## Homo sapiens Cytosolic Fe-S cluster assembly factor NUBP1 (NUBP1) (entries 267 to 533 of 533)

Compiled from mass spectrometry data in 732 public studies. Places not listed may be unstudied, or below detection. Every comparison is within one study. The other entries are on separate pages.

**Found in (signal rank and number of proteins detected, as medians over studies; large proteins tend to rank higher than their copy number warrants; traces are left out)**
- DAOY cells [#2900 of 5900 (2 studies, 2500 to 3400)]
- bone marrow mesenchymal stromal cells [#2900 of 5800 (1 study)]
- HGEK-16 gingival keratinocytes (Homo sapiens with Aggregatibacter aphrophilus) [#2200 of 3300 (1 study)]
- Caki-1 cells [#2200 of 3400 (1 study)]
- kidney tubulointerstitium [#3200 of 6800 (1 study)]
- HPAF-II cells [#2700 of 4900 (1 study)]
- UT-7 cells [#2900 of 5900 (1 study)]
- iPSC-derived astrocytes [#3200 of 6900 (2 studies, 2600 to 3800)]
- A549 cells (Homo sapiens with Human adenovirus C serotype 5) [#2900 of 5600 (1 study)]
- THP-1 macrophages [#2900 of 5500 (6 studies, 1800 to 4100)]
- patient-derived glioblastoma cells [#2500 of 4100 (1 study)]
- iPSC-derived myoblasts [#2900 of 5700 (1 study)]
- hepatocyte spheroids [#2300 of 3400 (2 studies, 2200 to 2300)]
- pancreatic islets [#3200 of 6900 (1 study)]
- colon [#2900 of 5800 (2 studies, 2400 to 3500)]
- cartilage chondrocytes [#2200 of 3100 (1 study)]
- EOL-1 cells [#3000 of 5900 (1 study)]
- melanoma [#3300 of 7400 (2 studies, 1700 to 5000)]
- KG-1a cells [#3000 of 6000 (1 study)]
- HGEK-16 gingival keratinocytes (Homo sapiens with Aggregatibacter aphrophilus with Aggregatibacter actinomycetemcomitans) [#2200 of 3300 (1 study)]
- embryonic stem cells [#3500 of 8100 (4 studies, 1200 to 4800)]
- peripheral blood leukemia cells [#2900 of 5600 (3 studies, 2900 to 3500)]
- A1847 cells [#2600 of 4400 (1 study)]
- retinal pigment epithelium [#3300 of 7100 (1 study)]
- SW48 cells [#2300 of 3400 (1 study)]
- SKM-1 cells [#3000 of 6000 (1 study)]
- umbilical vein endothelial cells [#3000 of 5900 (3 studies, 2800 to 4000)]
- MDA-MB-231 cells [#3000 of 5600 (18 studies, middle half 2100 to 3200)]
- KG-1 cells [#3100 of 6000 (1 study)]
- intestinal epithelial cell monolayers [#2900 of 5500 (1 study)]
- dermal fibroblasts [#3100 of 6100 (4 studies, 2000 to 3600)]
- HBEC3-KT cells [#2700 of 4600 (1 study)]
- fibroblasts (Homo sapiens with Human betaherpesvirus 5) [#3300 of 6900 (1 study)]
- dermal lymphatic endothelial cells [#2700 of 4600 (1 study)]
- anterior lens capsule [#2900 of 5500 (1 study)]
- PLB-985 cells [#3000 of 5900 (1 study)]
- dermal microvascular endothelial cells [#3200 of 6700 (2 studies, 3100 to 3400)]
- colorectal tumor [#3200 of 6600 (2 studies, 2300 to 4200)]
- ES-2 cells [#2800 of 4800 (1 study)]
- cardiac fibroblasts [#2500 of 3900 (1 study)]
- myocardium [#3100 of 6000 (1 study)]
- H9 embryonic stem cells [#2700 of 4600 (1 study)]
- HaCaT cells (Homo sapiens with Human alphaherpesvirus 1) [#3000 of 5800 (1 study)]
- U937 cells [#2900 of 5400 (6 studies, 1500 to 4300)]
- WM239A cells [#3400 of 7200 (1 study)]
- SKOV3-IP1 cells [#3200 of 6300 (1 study)]
- Huh7 cells [#3400 of 7400 (8 studies, middle half 2600 to 4200)]
- pancreatic tumor [#3600 of 8200 (2 studies, 2800 to 4500)]
- blood neutrophils [#2700 of 4400 (4 studies, 1600 to 3000)]
- ME-1 cells [#3000 of 5800 (1 study)]
- mesangial cells [#3300 of 6800 (1 study)]
- urinary bladder [#2700 of 4600 (1 study)]
- KURAMOCHI cells [#2900 of 5100 (1 study)]
- LM2 cells [#3500 of 7400 (1 study)]
- stem cell-derived cardiomyocyte aggregates [#2500 of 4000 (1 study)]
- Caco-2 cells (Homo sapiens with Severe acute respiratory syndrome coronavirus 2) [#2800 of 4900 (3 studies, 2200 to 3600)]
- Hep3B2.1-7 cells [#3300 of 6600 (1 study)]
- dental pulp stem cells [#2700 of 4400 (1 study)]
- pluripotent stem cell-derived neurons [#2600 of 4100 (1 study)]
- 1BR3-hTERT cells [#3500 of 7400 (1 study)]
- HL-60 cells [#3100 of 5700 (3 studies, 1700 to 3800)]
- iPSC-derived neuronal cells [#3600 of 7600 (1 study)]
- A-498 cells [#3000 of 5300 (2 studies, 2100 to 3900)]
- KBM-7 cells [#3600 of 7500 (1 study)]
- MOLT-4 cells [#3100 of 5600 (2 studies, 2900 to 3200)]
- U251 cells [#3400 of 6600 (2 studies, 3000 to 3700)]
- head and neck squamous cell carcinoma tumor [#3900 of 9200 (1 study)]
- Ramos cells [#3100 of 5500 (2 studies, 2800 to 3300)]
- RCC4 cells [#3300 of 6300 (1 study)]
- RKO cells [#3200 of 6100 (6 studies, 2400 to 4600)]
- Huh7 xenograft tumor (Homo sapiens with Mus musculus) [#2700 of 4400 (1 study)]
- UM-UC-3 cells [#3000 of 5200 (1 study)]
- MCF7 and T47D cells [#3600 of 7400 (1 study)]
- pancreatic stellate cells [#2700 of 4200 (1 study)]
- HD-MB03 cells [#2700 of 4300 (2 studies, 2000 to 3400)]
- HaCaT cells [#3200 of 5800 (5 studies, 1600 to 3800)]
- hESC-derived organoids [#3500 of 7200 (1 study)]
- oral squamous cell carcinoma [#2800 of 4600 (1 study)]
- SK-N-BE(2) cells (Homo sapiens with Human alphaherpesvirus 3) [#3100 of 5600 (1 study)]
- hepatocytes [#2600 of 3900 (2 studies, 2100 to 3100)]
- SCC13 cells [#2800 of 4400 (1 study)]
- LNCaP AI cells [#3400 of 6700 (1 study)]
- tumor pericytes [#3100 of 5600 (1 study)]
- Calu-3 cells [#3600 of 7400 (2 studies, 2800 to 4400)]
- LS180 cells [#4400 of 11000 (1 study)]
- skin organoid epidermis [#3500 of 7100 (1 study)]
- colon cancer cells [#3300 of 6100 (1 study)]
- THP-1 cells (Homo sapiens with Semliki Forest virus) [#3000 of 4900 (1 study)]
- Jurkat cells [#3500 of 6800 (11 studies, middle half 2900 to 3700)]
- endometrium [#2700 of 4000 (1 study)]
- iPSC-derived endothelial cells [#3500 of 6700 (1 study)]
- H4 cells [#3000 of 5100 (1 study)]
- ML-2 cells [#3300 of 5800 (1 study)]
- enteroids [#3400 of 6300 (1 study)]
- hTERT RPE-1 cells [#3800 of 7800 (2 studies, 3100 to 4500)]
- cortical organoids [#3000 of 4900 (1 study)]
- A549-hACE2 cells [#3500 of 6700 (1 study)]
- BT-549 cells [#3700 of 7200 (2 studies, 3300 to 4100)]
- skin [#2900 of 4500 (2 studies, 2400 to 3400)]
- pericytes [#3500 of 6500 (1 study)]
- fibroblasts (Homo sapiens with human cytomegalovirus) [#3500 of 6600 (1 study)]
- N/TERT keratinocytes [#3000 of 4700 (1 study)]
- SIG-M5 cells [#3300 of 5800 (1 study)]
- A549-hACE2 cells (Homo sapiens with Severe acute respiratory syndrome coronavirus 2) [#3600 of 6700 (1 study)]
- NIH:OVCAR-3 cells [#3100 of 4900 (1 study)]
- PL-21 cells [#3300 of 5700 (1 study)]
- Capan-2 cells [#3100 of 4900 (1 study)]
- NB4 cells [#3400 of 6000 (1 study)]
- intestinal organoid monolayers (Homo sapiens with microbial community) [#3500 of 6300 (1 study)]
- induced neurons [#3600 of 6700 (4 studies, 1300 to 4200)]
- pluripotent stem cells [#3300 of 5600 (1 study)]
- RS4;11 cells [#3400 of 5800 (1 study)]
- OCI-AML3 cells [#2900 of 4300 (3 studies, 2800 to 3400)]
- peripheral blood AML blasts [#3300 of 5500 (1 study)]
- cancer cell lines [#3700 of 6900 (2 studies, 3000 to 4400)]
- kidney cortex [#3500 of 6200 (1 study)]
- differentiated neural progenitor cells [#3400 of 5900 (1 study)]
- MCF10A cells [#3800 of 7200 (5 studies, 2000 to 4100)]
- Mono-Mac-6 cells [#3500 of 6000 (1 study)]
- ovarian carcinoma [#3000 of 4400 (1 study)]
- CD4+ CAR-T cells [#3200 of 5100 (1 study)]
- MDA-MB-468 cells [#3700 of 6700 (3 studies, 2700 to 4200)]
- HT-29 cells [#3900 of 7500 (5 studies, 2100 to 4100)]
- Kasumi-1 cells [#3300 of 5200 (2 studies, 2800 to 3800)]
- JJN-3 cells [#4200 of 8400 (1 study)]
- HMC3 cells [#4100 of 8100 (2 studies, 3100 to 5100)]
- MM6 cells [#3500 of 5900 (1 study)]
- blastocyst [#3500 of 5800 (1 study)]
- MEG-01 cells [#3900 of 7300 (2 studies, 3300 to 4500)]
- GP2d cells [#3600 of 6200 (1 study)]
- breast [#4000 of 7300 (1 study)]
- fibroblasts [#3900 of 7000 (2 studies, 3200 to 4600)]
- luminal progenitor cells [#3600 of 5800 (1 study)]
- gingival fibroblasts (Homo sapiens with Human alphaherpesvirus 1) [#3400 of 5200 (1 study)]
- pancreatic cancer cells [#4000 of 7000 (2 studies, 3800 to 4100)]
- T24 cells [#3600 of 5700 (3 studies, 1400 to 3700)]
- esophagus [#3700 of 6000 (1 study)]
- TT cells [#4300 of 8100 (1 study)]
- giant cell tumor of bone cells [#4000 of 7000 (1 study)]
- HEL cells [#3600 of 5500 (1 study)]
- osteosarcoma cells [#4000 of 7100 (1 study)]
- vertebra [#3600 of 5700 (1 study)]
- glioma stem cells [#4500 of 8500 (2 studies, 2800 to 6200)]
- glioblastoma cells [#4000 of 6800 (4 studies, 2300 to 5000)]
- HFFF-TERT fibroblasts [#4000 of 6900 (2 studies, 3200 to 4900)]
- HEL92.1.7 cells [#3700 of 5800 (1 study)]
- OCI-Ly1 cells [#4400 of 7900 (1 study)]
- iPSC-derived neural cells [#4500 of 8300 (1 study)]
- HFFF-TERT fibroblasts (Homo sapiens with Vaccinia virus) [#4100 of 6900 (2 studies, 3200 to 5000)]
- bone marrow mesenchymal stem cells [#4100 of 7100 (1 study)]
- urothelial cells [#4300 of 7500 (1 study)]
- urothelial cells (Homo sapiens with BK polyomavirus) [#4300 of 7500 (1 study)]
- Ewing sarcoma cells [#4300 of 7300 (1 study)]
- HPAC cells [#3900 of 6100 (1 study)]
- NCI-H1568 cells [#4200 of 7200 (1 study)]
- HFFF2 cells (Homo sapiens with Human betaherpesvirus 5) [#4100 of 6800 (1 study)]
- DKFZ-BT40 cells [#3800 of 5600 (1 study)]
- SNU-C5 cells (Homo sapiens with Escherichia coli) [#4800 of 9100 (1 study)]
- Huh7 cells (Homo sapiens with SARS coronavirus) [#4100 of 6500 (1 study)]
- MRC-5 cells [#3900 of 5900 (1 study)]
- MIA PaCa-2 cells [#4300 of 6900 (4 studies, 2600 to 5200)]
- ovarian clear cell carcinoma cells [#4000 of 6100 (1 study)]
- SNU-C5 cells [#4600 of 8000 (1 study)]
- THP-1 macrophages (Homo sapiens with Vaccinia virus) [#4400 of 7200 (1 study)]
- DKFZ-BT66 cells [#3900 of 5700 (1 study)]
- renal proximal tubular epithelial cells (Homo sapiens with BK polyomavirus) [#4500 of 7500 (1 study)]
- exocrine pancreas parenchyma [#4000 of 5900 (1 study)]
- MRC-5 cells (Homo sapiens with Simian adenovirus Y25 with Severe acute respiratory syndrome coronavirus 2) [#4000 of 5900 (1 study)]
- placenta barrier model [#4400 of 7000 (1 study)]
- embryoid bodies [#4500 of 7200 (1 study)]
- choroid plexus organoids [#4200 of 6300 (1 study)]
- NALM-6 cells [#4700 of 8100 (1 study)]
- renal proximal tubular epithelial cells [#4600 of 7500 (1 study)]
- kidney tubular epithelial cells [#5100 of 9200 (1 study)]
- NCI-H929 cells [#4900 of 8500 (1 study)]
- osteoblasts [#4500 of 7100 (1 study)]
- fibroblasts (Homo sapiens with Murine respirovirus) [#4600 of 7300 (1 study)]
- HFFF2 cells [#4400 of 6700 (1 study)]
- MEL202 R625G-DEG cells [#4800 of 7900 (1 study)]
- 293T cells [#4700 of 7600 (1 study)]
- 293T cells (Homo sapiens with Severe acute respiratory syndrome coronavirus 2) [#4700 of 7600 (1 study)]
- colon organoids [#4700 of 7500 (1 study)]
- SaOS-2 cells [#4600 of 7000 (1 study)]
- IMR-90 cells [#4800 of 7500 (1 study)]
- gastric cancer cell lines [#4800 of 7500 (1 study)]
- T-ALL cells [#4800 of 7500 (1 study)]
- BT-20 cells [#5000 of 8100 (1 study)]
- foreskin fibroblasts [#5000 of 7200 (1 study)]
- SW1463 cells [#5500 of 8600 (1 study)]
- Huh7 cells (Homo sapiens with Severe acute respiratory syndrome coronavirus 2) [#5200 of 7600 (1 study)]
- Merkel cell carcinoma xenograft tumor (Homo sapiens with Mus musculus) [#6400 of 11000 (1 study)]
- SU.86.86 cells [#5500 of 7900 (1 study)]
- D283 Med cells [#6100 of 9600 (1 study)]
- KYSE-270 cells [#5700 of 8300 (1 study)]

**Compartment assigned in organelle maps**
- cytosol [U2OS cells, Flp-In 293 cells, HEK293 cells, SGBS adipocytes, SGBS preadipocytes, iPSC-CMs, A549 cells]

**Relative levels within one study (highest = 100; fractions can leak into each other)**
- haematopoietic and lymphoid cancer cell lines 100, stomach cancer cell lines 47, large intestine cancer cell lines 43, kidney cancer cell lines 41, down to ovary cancer cell lines 22
- MCF7 cells 100, LCC2 cells 93, HCC70 cells 88, HCC1954 cells 80, down to HCC1569 cells 56
- OCI-AML2 cells 100, MV4-11 cells 94, OCI-AML5 cells 78, SD-1 cells 74, down to Kasumi-1 cells 37
- A375 cells 100, SK-MEL-1 cells 80, SK-MEL-3 cells 63, SH-4 cells 54, down to RPMI-7951 cells 45
- TT cells 100, SU.86.86 cells 36, KYSE-270 cells 34, COR-L24 cells 33
- CAL-33 cells 100, HEK293T cells 71, SK-N-AS cells 71, Jurkat cells 49
- U2OS cells 100, RPE1 cells 86, HCT116 cells 66, HEK293T cells 55
- HepG2 cells 100, SNU-387 cells 98, PH5CH hepatocytes 71, HLF cells 58, down to Huh7 cells 40
- SK-MEL-2 cells 100, K562 cells 78, SK-MEL-147 cells 73, LPS141 cells 70, down to Jurkat cells 30
- AsPC-1 cells 100, Panc 10.05 cells 57, SW1990 cells 54, HPAC cells 24, down to MIA PaCa-2 cells 15
- HepG2 cells 100, SNU-387 cells 98, PH5CH-LTm cells 83, PH5CH cells 70, down to Huh7 cells 40

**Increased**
- SARS-CoV-2 infection (24 h) vs mock [human Calu-3 cells]: 1.9x (n=3)
- day 43 vs day 0 of differentiation [human cerebral organoids derived from stem cells]: 1.3x (n=4)
- day 2 vs day 0 of neuronal differentiation [H9 human embryonic stem cells differentiating into induced neurons by NGN2 induction]: 1.3x (n=2)
- day 4 vs day 0 of neuronal differentiation [H9 human embryonic stem cells differentiating into induced neurons by NGN2 induction]: 1.4x (n=2)
- day 6 vs day 0 of neuronal differentiation [H9 human embryonic stem cells differentiating into induced neurons by NGN2 induction]: 1.3x (n=2)
- day 8 vs day 0 of neuronal differentiation [H9 human embryonic stem cells differentiating into induced neurons by NGN2 induction]: 1.3x (n=2)
- day 10 vs day 0 of neuronal differentiation [H9 human embryonic stem cells differentiating into induced neurons by NGN2 induction]: 1.3x (n=2)
- day 7 of neuronal induction vs undifferentiated iPSCs [human iPSC-derived cells carrying doxycycline-inducible NGN2, cultured feeder-free]: 1.7x (n=3)
- day 14 of neuronal induction vs undifferentiated iPSCs [human iPSC-derived cells carrying doxycycline-inducible NGN2, cultured feeder-free]: 1.8x (n=3)
- day 60 vs day 5 of maturation, wild type [human iPSC-derived cardiomyocytes]: 2.6x (n=3)
- day 60 vs day 5 of maturation, cTnC D65A mutant [human iPSC-derived cardiomyocytes]: 2.8x (n=3)
- chronic BRAF-inhibitor resistant vs parental, both DMSO-treated [human K029A melanoma cells]: 1.7x (n=3)
- MALAT1 knockdown vs negative control [human LM3 hepatocellular carcinoma cells]: 1.8x (n=3)
- idiopathic pulmonary fibrosis vs control [lung tissue biopsies from adult patients]: 1.8x (n=11)
- MDA-MB-231 triple-negative breast cancer cells vs non-tumorigenic MCF-10A cells [human MDA-MB-231 breast cancer cells vs human MCF-10A breast epithelial cells]: 2.3x (n=9)
- retinoic acid (7 days) vs vehicle [human SH-SY5Y neuroblastoma cells]: quantified only in RA 7 d (n=3)
- early-onset Alzheimer's disease vs age-matched cognitively unimpaired younger controls [post-mortem middle temporal lobe grey matter from human donors]: 1.5x (n=11)
- etoposide-resistant WERI-ETOR vs parental WERI-RB1 [human WERI-RB1 retinoblastoma cells]: 1.8x (n=5)

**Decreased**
- term vs second trimester gestation [extracellular vesicles isolated from human amniotic fluid]: 2.2x (n=6)
- EBV infection (7 days) vs uninfected [primary B cells isolated from human peripheral blood and cultured]: 1.5x (n=3)
- adipogenic differentiation (14 days) vs undifferentiated [human bone marrow-derived mesenchymal stromal cells expanded in culture]: quantified only in MSC (n=5)
- HA-tagged Orf9b expression vs mock, in TOM70 knockdown cells [human HEK293 cells grown on galactose medium]: quantified only in KD mock (n=4)
- simvastatin (25 µM, 48 h) vs vehicle control [human HepG2 cells]: quantified only in control (n=3, technical repeats)
- MG132 (from 2 h after infection) vs no MG132, in vaccinia virus infection at 12 h [human HFFF-TERT fibroblasts]: 1.4x (n=3)
- Torin2 (24 h) vs DMSO [human HMC3 microglial cells]: 1.6x (n=3)
- Ngn2-induced neurons (18 days) vs hiPSCs [human hiPSC-derived Ngn2-induced neurons vs human hiPSCs]: 3.3x (n=2)
- day 40 neurons vs undifferentiated iPSCs [human iPSC-derived NGN2-induced glial-free excitatory neurons (igNeurons) differentiated from iPSCs]: 2.4x (n=3)
- passage 0 vs day 17 of differentiation [human induced pluripotent stem cells differentiated into keratinocytes in culture]: 1.6x (n=5)
- day 7 of differentiation vs day 0 iPSCs [human Ff-I01 iPSCs differentiated into hepatocyte-like cells in 2D culture]: 2.3x (n=3)
- day 9 of differentiation vs day 0 iPSCs [human Ff-I01 iPSCs differentiated into hepatocyte-like cells in 2D culture]: 3.1x (n=3)
- day 11 of differentiation vs day 0 iPSCs [human Ff-I01 iPSCs differentiated into hepatocyte-like cells in 2D culture]: 4.2x (n=3)
- day 13 of differentiation vs day 0 iPSCs [human Ff-I01 iPSCs differentiated into hepatocyte-like cells in 2D culture]: 4.5x (n=3); this study has 2 more such comparisons
- basal-out suspension culture vs Matrigel culture, both in differentiation medium for 6 days [human jejunal enteroids derived from adult stem cells]: 2.2x (n=4)
- lung adenocarcinoma vs matched adjacent normal lung [surgically resected lung tissue from lung adenocarcinoma patients]: 2.4x (n=22)
- STARD7 shRNA knockdown vs control shRNA [human MCF7 breast cancer cells]: 2.5x (n=3)
- dexamethasone plus spironolactone 10 µM vs solvent control [human MM1.S multiple myeloma cells]: 1.6x (n=4)
- day 59 duct-like organoids vs day 13 pancreatic progenitors [pancreatic cells differentiated in vitro from human embryonic stem cell line HUES8]: 1.5x (n=3)
- olaparib plus abiraterone (24 h) vs untreated [patient-derived organoids from metastatic prostate cancer (line B110L)]: 1.6x (n=2)
- olaparib plus abiraterone vs olaparib alone (24 h) [patient-derived organoids from metastatic prostate cancer (line B110L)]: 1.5x (n=2)
- castration-resistant LNCaP-AI vs hormone-naive LNCaP tumours [orthotopic tumours from human LNCaP prostate cancer cells grown in the prostate of male nude mice]: 2.6x (n=3)
- FB23-2 (8 µM, 24 h) vs DMSO [patient-derived SU-DIPGXIII diffuse midline glioma cells]: 1.7x (n=3)
- Semliki Forest virus infection vs mock [human THP-1 cells]: 2.4x (n=4)
- PMA-differentiated M0 macrophages vs undifferentiated THP-1 monocytes [PMA-differentiated human THP-1 macrophages vs human THP-1 cells]: 1.6x (n=3)
- temozolomide for 6 days vs untreated [human U251 glioblastoma cells under continuous temozolomide treatment]: 2.4x (n=5)

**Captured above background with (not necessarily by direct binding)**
- K57A-Rlig1 pull-down vs bead control, unstressed cells [pull-downs with recombinant K57A-Rlig1 from lysates of human HEK293 Rlig1-knockout cells vs pull-downs with beads alone from lysates of human HEK293 Rlig1-knockout cells]: 4.7x (n=3)
- K57A-Rlig1 pull-down vs bead control, menadione-treated cells [pull-downs with recombinant K57A-Rlig1 from lysates of human HEK293 Rlig1-knockout cells vs pull-downs with beads alone from lysates of human HEK293 Rlig1-knockout cells]: 3x (n=3)
- TwinStrep-AMPK alpha1 pull-down vs vector control pull-down [Strep affinity pull-downs from human HEK293T cells]: 3.9x (n=3)
- G3BP1-APEX vs NES-APEX pull-down, both with QUMA-1 and arsenate stress [streptavidin pull-downs of APEX-biotinylated proteins from tetracycline-induced human U2OS cells under sodium arsenate stress]: 2.2x (n=4)

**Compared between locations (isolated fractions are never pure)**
- nucleus vs cytosol, resting cells [Homo sapiens CD4+ T cells]: 2.4x lower (n=3)
- membrane/organelle fraction vs cytosol, resting cells [Homo sapiens CD4+ T cells]: 3.4x lower (n=3)
- isolated cerebral vessels vs bulk cortical tissue [cortical brain tissue of healthy adult humans]: 3.4x lower (n=4)
- nuclear fraction vs cytoplasmic fraction [Homo sapiens HEK293F cells]: quantified only in cytoplasm input (n=4)
- neurites vs somata, wild-type ZNF804A [Homo sapiens iPSC-derived cortical neurons]: 1.8x higher (n=5)
- KURAMOCHI vs OVSAHO cells [Homo sapiens]: 1.6x higher (n=6)
- KURAMOCHI vs CAOV3 cells [Homo sapiens]: 1.7x higher (n=6)
- hSYN1::dTomato+ neurons vs SOX2::EGFP+ progenitors at day 40 [Homo sapiens]: 1.5x lower (n=3)
- hSYN1::dTomato+ neurons vs SOX2::EGFP+ progenitors at day 60 [Homo sapiens]: 1.5x lower (n=3)
- islets vs exocrine tissue, non-pregnant [Homo sapiens]: 1.7x lower (n=6)
- PC3 vs 22RV1 cells, both vehicle controls in full medium [Homo sapiens]: 1.5x lower (n=2)
- whole adipose tissue vs stromal vascular fraction [Homo sapiens]: 1.9x higher (n=7)

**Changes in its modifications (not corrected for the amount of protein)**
- T38 phosphorylation (P53384): 10% serum (10 min) vs untreated [human ML-1 cells]: 4.8x higher (n=4)